Oryza sativa AP-2 complex subunit alpha (LOC_Os03g02150)

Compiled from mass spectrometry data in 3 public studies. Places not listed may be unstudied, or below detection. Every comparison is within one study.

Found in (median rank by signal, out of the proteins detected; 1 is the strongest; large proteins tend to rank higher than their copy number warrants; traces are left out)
leaf (Oryza sativa with Magnaporthe oryzae) — #570 of 2300 (1 study)
anther — #700 of 1700 (1 study)
leaf — #2300 of 6600 (2 studies, 550 to 4000)